**Proteome of lineage-depleted bone marrow cells from wild-type mice (rows 1–444 of 4003)**

Mouse bone marrow was depleted of cells carrying mature lineage markers, which enriches for haematopoietic stem and progenitor cells, and the remaining cells were profiled by label-free mass spectrometry. These are the wild-type controls from a study of DCAF8, a substrate receptor of a cullin-RING E3 ubiquitin ligase whose loss gives haematopoietic stem cells an aging-like defect.

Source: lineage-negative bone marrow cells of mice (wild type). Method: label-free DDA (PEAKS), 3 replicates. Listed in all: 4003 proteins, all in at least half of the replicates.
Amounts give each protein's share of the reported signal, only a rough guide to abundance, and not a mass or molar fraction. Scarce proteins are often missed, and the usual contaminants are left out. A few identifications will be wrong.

1. H4c1 – Histone H4 [7.5%]
2. Prg2 – Bone marrow proteoglycan [3.2%]
3. Hbb-bs – Beta-globin [2.9%]
4. Hba-a1 – Alpha globin 1 [2.7%]
5. Chil3 – Chitinase-like protein 3 [1.8%]
6. Epx – Eosinophil peroxidase [1.8%]
7. Mpo – Myeloperoxidase [1.7%]
8. H2bc4 – Histone H2B type 1-C/E/G [1.6%]
9. Ltf – Lactotransferrin [1.1%]
10. Myh9 – Myosin-9 [1.1%]
11. H1-5 – Histone H1.5 [1%]
12. Calr – Calreticulin [1%]
13. Ppia – Peptidyl-prolyl cis-trans isomerase A [0.91%]
14. Hsp90b1 – Endoplasmin [0.9%]
15. Flna – Filamin alpha [0.88%]
16. Ngp – Neutrophilic granule protein [0.88%]
17. Hspa5 – Endoplasmic reticulum chaperone BiP [0.87%]
18. Eef1a1 – Elongation factor 1-alpha 1 [0.86%]
19. Hspa8 – Heat shock cognate 71 kDa protein [0.8%]
20. S100a9 – Protein S100-A9 [0.74%]
21. H1-4 – Histone H1.4 [0.71%]
22. Elane – Neutrophil elastase [0.66%]
23. Eef2 – Elongation factor 2 [0.63%]
24. Pdia3 – Protein disulfide-isomerase A3 [0.53%]
25. Ear6 – Ear6 protein [0.51%]
26. H1-1 – Histone H1.1 [0.51%]
27. Rps27a – Ubiquitin-ribosomal protein eS31 fusion protein [0.5%]
28. Hmgb2 – High mobility group protein B2 [0.5%]
29. Hnrnpu – Heterogeneous nuclear ribonucleoprotein U [0.49%]
30. Hsp90ab1 – Heat shock protein HSP 90-beta [0.49%]
31. Pkm – Pyruvate kinase PKM [0.48%]
32. Ncl – Nucleolin [0.47%]
33. Hnrnpa2b1 – Heterogeneous nuclear ribonucleoproteins A2/B1 [0.47%]
34. Atp5f1b – ATP synthase F(1) complex catalytic subunit beta, mitochondrial [0.42%]
35. Coro1a – Coronin-1A [0.41%]
36. Vim – Vimentin [0.41%]
37. Tln1 – Talin-1 [0.41%]
38. Ctsg – Cathepsin G [0.39%]
39. Hmgb1 – High mobility group protein B1 [0.39%]
40. Aldh2 – Aldehyde dehydrogenase, mitochondrial [0.39%]
41. Lcp1 – Plastin-2 [0.38%]
42. Pdia4 – Protein disulfide-isomerase A4 [0.34%]
43. Pgk1 – Phosphoglycerate kinase 1 [0.33%]
44. Rpl4 – Large ribosomal subunit protein uL4 [0.32%]
45. Macroh2a1 – Core histone macro-H2A.1 [0.32%]
46. Gpi – Glucose-6-phosphate isomerase [0.31%]
47. Hsp90aa1 – Heat shock protein HSP 90-alpha [0.31%]
48. Lmnb1 – Lamin-B1 [0.29%]
49. Atp5f1a – ATP synthase F(1) complex subunit alpha, mitochondrial [0.29%]
50. Rps4x – Small ribosomal subunit protein eS4 [0.27%]
51. Ldha – L-lactate dehydrogenase A chain [0.27%]
52. Canx – Calnexin [0.26%]
53. Rack1 – Small ribosomal subunit protein RACK1 [0.26%]
54. Mdh2 – Malate dehydrogenase, mitochondrial [0.26%]
55. P4hb – Protein disulfide-isomerase [0.26%]
56. Rpl7 – Large ribosomal subunit protein uL30 [0.25%]
57. Lta4h – Leukotriene A-4 hydrolase [0.24%]
58. Prss34 – Mast cell protease-11 [0.24%]
59. H1-2 – Histone H1.2 [0.24%]
60. Hnrnpm – Heterogeneous nuclear ribonucleoprotein M [0.24%]
61. Rpl6 – Large ribosomal subunit protein eL6 [0.23%]
62. Rpl7a – Large ribosomal subunit protein eL8 [0.23%]
63. Vcp – Transitional endoplasmic reticulum ATPase [0.22%]
64. H2az2 – Histone H2A.V [0.22%]
65. Cltc – Clathrin heavy chain 1 [0.22%]
66. Ppib – Peptidyl-prolyl cis-trans isomerase B [0.22%]
67. Npm1 – Nucleophosmin [0.22%]
68. Arhgdib – Rho GDP-dissociation inhibitor 2 [0.22%]
69. Rps3a – Small ribosomal subunit protein eS1 [0.21%]
70. Sod1 – Superoxide dismutase [Cu-Zn] [0.21%]
71. Pgd – 6-phosphogluconate dehydrogenase, decarboxylating [0.2%]
72. Cap1 – Adenylyl cyclase-associated protein 1 [0.2%]
73. Hook3 – Protein Hook homolog 3 [0.2%]
74. Serpinb1a – Leukocyte elastase inhibitor A [0.19%]
75. Gapdh – Glyceraldehyde-3-phosphate dehydrogenase [0.19%]
76. Prtn3 – Myeloblastin [0.19%]
77. Lcn2 – Neutrophil gelatinase-associated lipocalin [0.19%]
78. Thbs1 – Thrombospondin-1 [0.18%]
79. Iqgap1 – Ras GTPase-activating-like protein IQGAP1 [0.18%]
80. Rps2 – Small ribosomal subunit protein uS5 [0.18%]
81. Hyou1 – Hypoxia up-regulated protein 1 [0.18%]
82. Msn – Moesin [0.18%]
83. Ptma – Prothymosin alpha [0.18%]
84. Actb – Actin, cytoplasmic 1 [0.18%]
85. Uba1 – Ubiquitin-like modifier-activating enzyme 1 [0.18%]
86. Sfpq – Splicing factor, proline- and glutamine-rich [0.17%]
87. Rps3 – Small ribosomal subunit protein uS3 [0.17%]
88. Tkt – Transketolase [0.17%]
89. Rpl13 – Large ribosomal subunit protein eL13 [0.17%]
90. Rps9 – Small ribosomal subunit protein uS4 [0.17%]
91. Prdx1 – Peroxiredoxin-1 [0.17%]
92. Aco2 – Aconitate hydratase, mitochondrial [0.17%]
93. Rps8 – Small ribosomal subunit protein eS8 [0.17%]
94. Tubb5 – Tubulin beta-5 chain [0.17%]
95. Hnrnpl – Heterogeneous nuclear ribonucleoprotein L [0.16%]
96. Serbp1 – SERPINE1 mRNA-binding protein 1 [0.16%]
97. Lgals1 – Galectin-1 [0.16%]
98. Wdr1 – WD repeat-containing protein 1 [0.16%]
99. Ran – GTP-binding nuclear protein Ran [0.16%]
100. Itgb2 – Integrin beta [0.16%]
101. Hcls1 – Hematopoietic lineage cell-specific protein [0.16%]
102. Eef1g – Elongation factor 1-gamma [0.16%]
103. Myh4 – Myosin-4 [0.16%]
104. Rpn1 – Dolichyl-diphosphooligosaccharide--protein glycosyltransferase subunit 1 [0.16%]
105. Pfn1 – Profilin-1 [0.16%]
106. Camp – Cathelicidin antimicrobial peptide [0.16%]
107. Ca2 – Carbonic anhydrase 2 [0.16%]
108. Actr3 – Actin-related protein 3 [0.16%]
109. Ca1 – Carbonic anhydrase 1 [0.15%]
110. Tpi1 – Triosephosphate isomerase [0.15%]
111. Ctsb – Cathepsin B [0.15%]
112. Mki67 – Proliferation marker protein Ki-67 [0.15%]
113. Rpl18 – Large ribosomal subunit protein eL18 [0.15%]
114. Ddx5 – DEAD (Asp-Glu-Ala-Asp) box polypeptide 5 [0.14%]
115. Hnrnpa1 – Heterogeneous nuclear ribonucleoprotein A1 [0.14%]
116. Got2 – Aspartate aminotransferase, mitochondrial [0.14%]
117. Rps25 – 40S ribosomal protein S25 [0.14%]
118. Eif5a – Eukaryotic translation initiation factor 5A-1 [0.14%]
119. Hspd1 – 60 kDa heat shock protein, mitochondrial [0.14%]
120. Cfl1 – Cofilin-1 [0.14%]
121. Dhx9 – ATP-dependent RNA helicase A [0.14%]
122. Vars1 – Valine--tRNA ligase [0.14%]
123. Rpl23a – Large ribosomal subunit protein uL23 [0.14%]
124. Ahnak – AHNAK nucleoprotein (desmoyokin) [0.13%]
125. Alox15 – Polyunsaturated fatty acid lipoxygenase ALOX15 [0.13%]
126. Pa2g4 – Proliferation-associated protein 2G4 [0.13%]
127. Rpl3 – Large ribosomal subunit protein uL3 [0.13%]
128. Rps18 – Small ribosomal subunit protein uS13 [0.13%]
129. Ganab – Neutral alpha-glucosidase AB [0.13%]
130. Rpl8 – Large ribosomal subunit protein uL2 [0.13%]
131. Rps6 – Small ribosomal subunit protein eS6 [0.13%]
132. Ear1 – Eosinophil cationic protein 1 [0.13%]
133. Rpl5 – Large ribosomal subunit protein uL18 [0.13%]
134. Rpl27 – Large ribosomal subunit protein eL27 [0.13%]
135. Arpc2 – Actin-related protein 2/3 complex subunit 2 [0.13%]
136. Arpc1b – Actin-related protein 2/3 complex subunit 1B [0.13%]
137. Eno1 – Alpha-enolase [0.13%]
138. Rps13 – 40S ribosomal protein S13 [0.13%]
139. Rcc2 – Protein RCC2 [0.12%]
140. H1-3 – Histone H1.3 [0.12%]
141. Hspa9 – Stress-70 protein, mitochondrial [0.12%]
142. Hnrnpf – Heterogeneous nuclear ribonucleoprotein F [0.12%]
143. Eif3a – Eukaryotic translation initiation factor 3 subunit A [0.12%]
144. Snd1 – Staphylococcal nuclease domain-containing protein 1 [0.12%]
145. Nono – Non-POU domain-containing octamer-binding protein [0.12%]
146. Stip1 – Stress-induced-phosphoprotein 1 [0.12%]
147. Rps16 – Small ribosomal subunit protein uS9 [0.12%]
148. Slc25a5 – ADP/ATP translocase 2 [0.12%]
149. Rpl17 – Large ribosomal subunit protein uL22 [0.12%]
150. Gsn – Gelsolin [0.11%]
151. Cct8 – T-complex protein 1 subunit theta [0.11%]
152. F13a1 – Coagulation factor XIII A chain [0.11%]
153. Ddx21 – Nucleolar RNA helicase 2 [0.11%]
154. Stmn1 – Stathmin [0.11%]
155. Hspa4 – Heat shock 70 kDa protein 4 [0.11%]
156. Khsrp – Far upstream element-binding protein 2 [0.11%]
157. Rplp0 – Large ribosomal subunit protein uL10 [0.11%]
158. Pcbp1 – Poly(rC)-binding protein 1 [0.11%]
159. Lbr – Delta(14)-sterol reductase LBR [0.11%]
160. Rpn2 – Dolichyl-diphosphooligosaccharide--protein glycosyltransferase subunit 2 [0.11%]
161. Ctsd – Cathepsin D [0.11%]
162. Srsf1 – Serine/arginine-rich splicing factor 1 [0.11%]
163. Igha – Immunoglobulin heavy constant alpha [0.11%]
164. Sun2 – SUN domain-containing protein 2 [0.11%]
165. Rplp2 – Large ribosomal subunit protein P2 [0.11%]
166. Txndc5 – Thioredoxin domain-containing protein 5 [0.1%]
167. Actr2 – Actin-related protein 2 [0.1%]
168. Rpl26 – Large ribosomal subunit protein uL24 [0.1%]
169. Prpf8 – Pre-mRNA-processing-splicing factor 8 [0.1%]
170. Itga2b – Integrin alpha-IIb [0.1%]
171. Arhgdia – Rho GDP-dissociation inhibitor 1 [0.1%]
172. Rps20 – Small ribosomal subunit protein uS10 [0.1%]
173. Pf4 – Platelet factor 4 [0.1%]
174. Glud1 – Glutamate dehydrogenase 1, mitochondrial [0.1%]
175. Vdac2 – Non-selective voltage-gated ion channel VDAC2 [0.1%]
176. Ptpn6 – Tyrosine-protein phosphatase non-receptor type 6 [0.1%]
177. Sptbn1 – Spectrin beta chain, non-erythrocytic 1 [0.1%]
178. Rps11 – Small ribosomal subunit protein uS17 [0.1%]
179. Cd177 – CD177 antigen [0.1%]
180. Vdac1 – Non-selective voltage-gated ion channel VDAC1 [0.1%]
181. Rpl12 – Large ribosomal subunit protein uL11 [0.1%]
182. Rpl27a – Large ribosomal subunit protein uL15 [0.1%]
183. Rps19 – Small ribosomal subunit protein eS19 [0.099%]
184. Rpl14 – Large ribosomal subunit protein eL14 [0.099%]
185. Rpl10 – Large ribosomal subunit protein uL16 [0.099%]
186. Rps14 – Small ribosomal subunit protein uS11 [0.099%]
187. Rps7 – Small ribosomal subunit protein eS7 [0.098%]
188. Idh2 – Isocitrate dehydrogenase [NADP], mitochondrial [0.097%]
189. Fermt3 – Fermitin family homolog 3 [0.096%]
190. Dync1h1 – Cytoplasmic dynein 1 heavy chain 1 [0.095%]
191. Trim28 – Transcription intermediary factor 1-beta [0.095%]
192. Mcm5 – DNA replication licensing factor MCM5 [0.095%]
193. Set – Protein SET [0.095%]
194. Rpl24 – Large ribosomal subunit protein eL24 [0.095%]
195. Rpl23 – Large ribosomal subunit protein uL14 [0.095%]
196. Aldoa – Fructose-bisphosphate aldolase A [0.094%]
197. Phgdh – D-3-phosphoglycerate dehydrogenase [0.093%]
198. Pebp1 – Phosphatidylethanolamine-binding protein 1 [0.093%]
199. Rpl11 – Large ribosomal subunit protein uL5 [0.091%]
200. Rpl21 – Large ribosomal subunit protein eL21 [0.09%]
201. Mcm3 – DNA replication licensing factor MCM3 [0.09%]
202. Rhoa – Transforming protein RhoA [0.09%]
203. Rac2 – Ras-related C3 botulinum toxin substrate 2 [0.09%]
204. Ckap4 – Cytoskeleton-associated protein 4 [0.089%]
205. Esyt1 – Extended synaptotagmin-1 [0.089%]
206. Mmp9 – Matrix metalloproteinase-9 [0.088%]
207. Gsr – Glutathione reductase, mitochondrial [0.087%]
208. Rps26 – Small ribosomal subunit protein eS26 [0.086%]
209. Ear2 – Eosinophil cationic protein 2 [0.086%]
210. Mdh1 – Malate dehydrogenase, cytoplasmic [0.086%]
211. Alb – Albumin [0.085%]
212. Hnrnpab – Heterogeneous nuclear ribonucleoprotein A/B [0.085%]
213. Snrnp200 – U5 small nuclear ribonucleoprotein 200 kDa helicase [0.085%]
214. Atic – Bifunctional purine biosynthesis protein ATIC [0.084%]
215. Fbl – rRNA 2'-O-methyltransferase fibrillarin [0.084%]
216. Rrbp1 – Ribosome-binding protein 1 [0.084%]
217. Rpsa – Small ribosomal subunit protein uS2 [0.084%]
218. G6pdx – Glucose-6-phosphate 1-dehydrogenase X [0.084%]
219. Pdia6 – Protein disulfide-isomerase A6 [0.083%]
220. Slc4a1 – Band 3 anion transport protein [0.083%]
221. Mthfd1 – C-1-tetrahydrofolate synthase, cytoplasmic [0.082%]
222. Rpl10a – Ribosomal protein [0.082%]
223. Ppbp – Chemokine (C-X-C motif) ligand 7 isoform CRA_b [0.082%]
224. Dars1 – Aspartate--tRNA ligase, cytoplasmic [0.081%]
225. G3bp1 – Ras GTPase-activating protein-binding protein 1 [0.081%]
226. Txn – Thioredoxin [0.081%]
227. Lyz2 – Lysozyme C-2 [0.08%]
228. Prpf19 – Pre-mRNA-processing factor 19 [0.08%]
229. Hnrnpul2 – Heterogeneous nuclear ribonucleoprotein U-like protein 2 [0.079%]
230. Cad – CAD protein [0.079%]
231. Eif3b – Eukaryotic translation initiation factor 3 subunit B [0.078%]
232. Mcm7 – DNA replication licensing factor MCM7 [0.078%]
233. Gdi2 – Rab GDP dissociation inhibitor beta [0.078%]
234. Prdx2 – Peroxiredoxin-2 [0.078%]
235. Mybbp1a – Myb-binding protein 1A [0.077%]
236. Mcm4 – DNA replication licensing factor MCM4 [0.077%]
237. Rpl31 – Large ribosomal subunit protein eL31 [0.076%]
238. Anxa1 – Annexin A1 [0.076%]
239. Rpl32 – Large ribosomal subunit protein eL32 [0.076%]
240. Fasn – Fatty acid synthase [0.076%]
241. Vcl – Vinculin [0.075%]
242. Mcm2 – DNA replication licensing factor MCM2 [0.075%]
243. Cdc42 – Cell division control protein 42 homolog [0.074%]
244. Sf3b3 – Splicing factor 3B subunit 3 [0.074%]
245. Igkc – Immunoglobulin kappa constant [0.074%]
246. Rpl15 – Large ribosomal subunit protein eL15 [0.073%]
247. Rpl18a – Large ribosomal subunit protein eL20 [0.072%]
248. Ddost – Dolichyl-diphosphooligosaccharide--protein glycosyltransferase 48 kDa subunit [0.072%]
249. Mcpt8 – Mast cell protease 8 [0.071%]
250. Sdha – Succinate dehydrogenase [ubiquinone] flavoprotein subunit, mitochondrial [0.071%]
251. Ssb – Lupus La protein homolog [0.07%]
252. Cct3 – T-complex protein 1 subunit gamma [0.07%]
253. Ncf1 – Neutrophil cytosol factor 1 [0.07%]
254. Hnrnpc – Heterogeneous nuclear ribonucleoproteins C1/C2 [0.069%]
255. Sf3b1 – Splicing factor 3B subunit 1 [0.069%]
256. Top2a – DNA topoisomerase 2-alpha [0.069%]
257. Rpl36 – Large ribosomal subunit protein eL36 [0.068%]
258. Eprs1 – Bifunctional glutamate/proline--tRNA ligase [0.068%]
259. Srrm1 – Serine/arginine repetitive matrix protein 1 [0.068%]
260. Pygl – Glycogen phosphorylase, liver form [0.067%]
261. Dek – Protein DEK [0.067%]
262. Cct7 – T-complex protein 1 subunit eta [0.067%]
263. Rpl35 – Large ribosomal subunit protein uL29 [0.066%]
264. Cybb – NADPH oxidase 2 [0.066%]
265. Hadha – Trifunctional enzyme subunit alpha, mitochondrial [0.066%]
266. Plec – Plectin [0.065%]
267. Ogdh – 2-oxoglutarate dehydrogenase complex component E1 [0.065%]
268. Rpl28 – Large ribosomal subunit protein eL28 [0.065%]
269. Anp32b – Acidic leucine-rich nuclear phosphoprotein 32 family member B [0.064%]
270. Gpx1 – Glutathione peroxidase 1 [0.063%]
271. Dhx15 – ATP-dependent RNA helicase DHX15 [0.061%]
272. Lmna – Prelamin-A/C [0.06%]
273. Lrrc59 – Leucine-rich repeat-containing protein 59 [0.06%]
274. Acat1 – Acetyl-CoA acetyltransferase, mitochondrial [0.06%]
275. Rpl19 – Ribosomal protein L19 [0.06%]
276. Hspe1 – 10 kDa heat shock protein, mitochondrial [0.06%]
277. Tubb4b – Tubulin beta-4B chain [0.06%]
278. Numa1 – Nuclear mitotic apparatus protein 1 [0.059%]
279. Vwf – von Willebrand factor [0.059%]
280. Ftl1 – Ferritin [0.059%]
281. Nop56 – Nucleolar protein 56 [0.059%]
282. Rps17 – Small ribosomal subunit protein eS17 [0.059%]
283. Atp6v1a – V-type proton ATPase catalytic subunit A [0.058%]
284. Pcna – Proliferating cell nuclear antigen [0.058%]
285. Rps23 – Small ribosomal subunit protein uS12 [0.058%]
286. C3 – Complement C3 [0.058%]
287. Fga – Fibrinogen alpha chain [0.057%]
288. Rps15a – Small ribosomal subunit protein uS8 [0.057%]
289. Ptprc – Receptor-type tyrosine-protein phosphatase C [0.057%]
290. Psma6 – Proteasome subunit alpha type-6 [0.057%]
291. Naca – Nascent polypeptide-associated complex subunit alpha, muscle-specific form [0.057%]
292. Eif4a1 – Eukaryotic initiation factor 4A-I [0.056%]
293. Vat1 – Synaptic vesicle membrane protein VAT-1 homolog [0.056%]
294. Rpl34 – Large ribosomal subunit protein eL34 [0.056%]
295. Acly – ATP-citrate synthase [0.056%]
296. S100a8 – Protein S100-A8 [0.056%]
297. Srsf2 – Serine/arginine-rich splicing factor 2 [0.055%]
298. Tmsb4x – Thymosin beta-4 [0.054%]
299. Gart – Trifunctional purine biosynthetic protein adenosine-3 [0.054%]
300. Itgb3 – Integrin beta-3 [0.054%]
301. Rpl29 – 60S ribosomal protein L29 [0.054%]
302. Coro7 – Coronin-7 [0.054%]
303. Sf3b2 – Splicing factor 3B subunit 2 [0.053%]
304. Man2b1 – Lysosomal alpha-mannosidase [0.053%]
305. Mcm6 – DNA replication licensing factor MCM6 [0.053%]
306. Tuba4a – Tubulin alpha-4A chain [0.053%]
307. Smarca5 – SWI/SNF-related matrix-associated actin-dependent regulator of chromatin subfamily A member 5 [0.053%]
308. Alyref – THO complex subunit 4 [0.053%]
309. Fus – Fusion derived from t(1216) malignant liposarcoma (Human) [0.053%]
310. Top1 – DNA topoisomerase 1 [0.053%]
311. Smc3 – Structural maintenance of chromosomes protein 3 [0.053%]
312. Fgb – Fibrinogen beta chain [0.052%]
313. Vdac3 – Non-selective voltage-gated ion channel VDAC3 [0.052%]
314. Cct5 – T-complex protein 1 subunit epsilon [0.051%]
315. Myo1g – Unconventional myosin-Ig [0.051%]
316. Matr3 – Matrin-3 [0.051%]
317. Ssrp1 – FACT complex subunit SSRP1 [0.05%]
318. Fkbp15 – FK506-binding protein 15 [0.05%]
319. Smc1a – Structural maintenance of chromosomes protein 1A [0.05%]
320. Flnb – Filamin-B [0.05%]
321. Supt16 – Suppressor of Ty 16 [0.05%]
322. Elavl1 – ELAV-like protein 1 [0.05%]
323. Cycs – Cytochrome c, somatic [0.049%]
324. Hk3 – Hexokinase-3 [0.049%]
325. Psme1 – Proteasome activator complex subunit 1 [0.049%]
326. Hp1bp3 – Heterochromatin protein 1-binding protein 3 [0.049%]
327. Etfa – Electron transfer flavoprotein subunit alpha, mitochondrial [0.049%]
328. Tfrc – Transferrin receptor protein 1 [0.049%]
329. Taldo1 – Transaldolase [0.049%]
330. Aldh9a1 – 4-trimethylaminobutyraldehyde dehydrogenase [0.049%]
331. Rps10 – Small ribosomal subunit protein eS10 [0.048%]
332. Eftud2 – 116 kDa U5 small nuclear ribonucleoprotein component [0.048%]
333. Eif3c – Eukaryotic translation initiation factor 3 subunit C [0.048%]
334. Shmt2 – Serine hydroxymethyltransferase, mitochondrial [0.048%]
335. Adss1 – Adenylosuccinate synthetase isozyme 1 [0.048%]
336. Hadhb – Trifunctional enzyme subunit beta, mitochondrial [0.048%]
337. Npepps – Puromycin-sensitive aminopeptidase [0.047%]
338. Rpl22 – Large ribosomal subunit protein eL22 [0.047%]
339. Ruvbl1 – RuvB-like 1 [0.047%]
340. Ighm – Ig mu chain C region [0.047%]
341. Sub1 – Activated RNA polymerase II transcriptional coactivator p15 [0.047%]
342. Rrm1 – Ribonucleoside-diphosphate reductase large subunit [0.047%]
343. Copb2 – Coatomer subunit beta' [0.047%]
344. Acadl – Long-chain-specific acyl-CoA dehydrogenase mitochondrial [0.046%]
345. Actn4 – Alpha-actinin-4 [0.046%]
346. Impdh2 – Inosine-5'-monophosphate dehydrogenase 2 [0.046%]
347. Psat1 – Phosphoserine aminotransferase [0.046%]
348. Pfas – Phosphoribosylformylglycinamidine synthase [0.046%]
349. Hdgf – Hepatoma-derived growth factor [0.046%]
350. Hnrnpa0 – Heterogeneous nuclear ribonucleoprotein A0 [0.046%]
351. Eif3i – Eukaryotic translation initiation factor 3 subunit I [0.046%]
352. Ube2l3 – Ubiquitin-conjugating enzyme E2 L3 [0.046%]
353. Pgam1 – Phosphoglycerate mutase 1 [0.046%]
354. Cct4 – T-complex protein 1 subunit delta [0.045%]
355. Atp2a3 – Calcium-transporting ATPase [0.045%]
356. Itgal – Integrin alpha-L [0.045%]
357. Cct6a – T-complex protein 1 subunit zeta [0.045%]
358. Ddb1 – DNA damage-binding protein 1 [0.045%]
359. Capg – Capping protein (Actin filament) gelsolin-like [0.045%]
360. Srsf3 – Serine/arginine-rich splicing factor 3 [0.045%]
361. Eif4g1 – Eukaryotic translation initiation factor 4 gamma 1 [0.045%]
362. Dock2 – Dedicator of cytokinesis protein 2 [0.044%]
363. Capza1 – Capping protein (Actin filament) muscle Z-line alpha 1 [0.044%]
364. Rbm3 – RNA-binding protein 3 [0.044%]
365. Srrm2 – Serine/arginine repetitive matrix protein 2 [0.044%]
366. Hdlbp – Vigilin [0.044%]
367. Fgg – Fibrinogen gamma chain [0.043%]
368. Syncrip – Heterogeneous nuclear ribonucleoprotein Q [0.043%]
369. Rps15 – Small ribosomal subunit protein uS19 [0.043%]
370. Dld – Dihydrolipoyl dehydrogenase, mitochondrial [0.043%]
371. Tpr – Nuclear pore complex-associated intranuclear coiled-coil protein TPR [0.043%]
372. Smad2 – Mothers against decapentaplegic homolog 2 [0.043%]
373. Top2b – DNA topoisomerase 2-beta [0.043%]
374. Nop58 – Nucleolar protein 58 [0.043%]
375. Acaa2 – 3-ketoacyl-CoA thiolase, mitochondrial [0.042%]
376. Tufm – Elongation factor Tu, mitochondrial [0.042%]
377. Uqcrc2 – Cytochrome b-c1 complex subunit 2, mitochondrial [0.042%]
378. Atp6v1b2 – V-type proton ATPase subunit B, brain isoform [0.042%]
379. Cat – Catalase [0.042%]
380. Park7 – Parkinson disease protein 7 homolog [0.042%]
381. Idh1 – Isocitrate dehydrogenase [NADP] cytoplasmic [0.042%]
382. Fkbp4 – Peptidyl-prolyl cis-trans isomerase FKBP4 [0.042%]
383. Ahcy – Adenosylhomocysteinase [0.041%]
384. U2af2 – U2 snRNP auxiliary factor large subunit [0.041%]
385. Rps24 – Small ribosomal subunit protein eS24 [0.041%]
386. Paics – Bifunctional phosphoribosylaminoimidazole carboxylase/phosphoribosylaminoimidazole succinocarboxamide synthetase [0.041%]
387. Eif4b – Eukaryotic translation initiation factor 4B [0.041%]
388. Rbbp4 – Histone-binding protein RBBP4 [0.041%]
389. Arsb – Arylsulfatase B [0.041%]
390. Fau – Ubiquitin-like FUBI-ribosomal protein eS30 fusion protein [0.041%]
391. Uggt1 – UDP-glucose:glycoprotein glucosyltransferase 1 [0.04%]
392. Hexb – Beta-hexosaminidase subunit beta [0.04%]
393. Arhgap45 – Histocompatibility (Minor) HA-1 isoform CRA_a [0.04%]
394. Ptges3 – Prostaglandin E synthase 3 [0.04%]
395. Hp – Haptoglobin [0.04%]
396. Pcbp2 – Poly(rC)-binding protein 2 [0.04%]
397. Slc25a4 – ADP/ATP translocase 1 [0.04%]
398. Ddx17 – DEAD (Asp-Glu-Ala-Asp) box polypeptide 17 isoform CRA_a [0.04%]
399. Pck2 – Phosphoenolpyruvate carboxykinase [GTP], mitochondrial [0.039%]
400. Rps12 – Small ribosomal subunit protein eS12 [0.039%]
401. Lig1 – DNA ligase [0.039%]
402. Gusb – Beta-glucuronidase [0.039%]
403. Esd – S-formylglutathione hydrolase [0.039%]
404. Lman1 – Protein ERGIC-53 [0.039%]
405. Thrap3 – Thyroid hormone receptor-associated protein 3 [0.039%]
406. Ankhd1 – Ankyrin repeat and KH domain-containing 1 [0.039%]
407. Rab7a – Ras-related protein Rab-7a [0.039%]
408. Prkcsh – Glucosidase 2 subunit beta [0.038%]
409. Nap1l1 – Nucleosome assembly protein 1-like 1 [0.038%]
410. Atp6v0c – V-type proton ATPase proteolipid subunit [0.038%]
411. Atp2a1 – Sarcoplasmic/endoplasmic reticulum calcium ATPase 1 [0.038%]
412. Chd4 – Chromodomain-helicase-DNA-binding protein 4 [0.038%]
413. Prdx6 – Peroxiredoxin-6 [0.038%]
414. Ahsa1 – Activator of 90 kDa heat shock protein ATPase homolog 1 [0.037%]
415. Mthfd1l – Monofunctional C1-tetrahydrofolate synthase, mitochondrial [0.037%]
416. Pabpc1 – Polyadenylate-binding protein 1 [0.037%]
417. Plcg2 – 1-phosphatidylinositol 4,5-bisphosphate phosphodiesterase gamma-2 [0.037%]
418. Hcfc1 – Host cell factor 1 [0.037%]
419. Vasp – Vasodilator-stimulated phosphoprotein [0.037%]
420. Smc2 – Structural maintenance of chromosomes protein 2 [0.037%]
421. Fh – Fumarate hydratase, mitochondrial [0.037%]
422. Samhd1 – Deoxynucleoside triphosphate triphosphohydrolase SAMHD1 [0.037%]
423. Mif – Macrophage migration inhibitory factor [0.037%]
424. Nars1 – Asparagine--tRNA ligase, cytoplasmic [0.037%]
425. Lman2 – Vesicular integral-membrane protein VIP36 [0.037%]
426. Ctsz – Cathepsin Z [0.037%]
427. Snrpd1 – Small nuclear ribonucleoprotein Sm D1 [0.037%]
428. Rpl30 – Large ribosomal subunit protein eL30 [0.036%]
429. Tapbp – Tapasin [0.036%]
430. Retnlg – Resistin-like gamma [0.036%]
431. Ddx1 – ATP-dependent RNA helicase DDX1 [0.036%]
432. Vapa – Vesicle-associated membrane protein-associated protein A [0.036%]
433. Nasp – Nuclear autoantigenic sperm protein [0.036%]
434. Prg3 – Proteoglycan 3 [0.036%]
435. Ybx1 – Y-box-binding protein 1 [0.036%]
436. Elmo1 – Engulfment and cell motility protein 1 [0.036%]
437. Prep – Prolyl endopeptidase [0.035%]
438. Sf3a1 – Splicing factor 3A subunit 1 [0.035%]
439. Fen1 – Flap endonuclease 1 [0.035%]
440. Mogs – Mannosyl-oligosaccharide glucosidase [0.035%]
441. Hmgn5 – High mobility group nucleosome-binding domain-containing protein 5 [0.035%]
442. Gmps – GMP synthase [glutamine-hydrolyzing] [0.035%]
443. Plac8 – Placenta-specific gene 8 protein [0.035%]
444. Psmb8 – Proteasome subunit beta type-8 [0.035%]

Granule proteins of developing neutrophils and eosinophils rank near the top. These include myeloperoxidase, neutrophil elastase, cathepsin G, eosinophil peroxidase and bone marrow proteoglycan from early granules, and lactotransferrin, Ngp and Chil3 from later ones, showing that lineage depletion leaves many immature myeloid cells alongside true progenitors. The high beta- and alpha-globin probably come from erythroid cells or red cells carried through the depletion.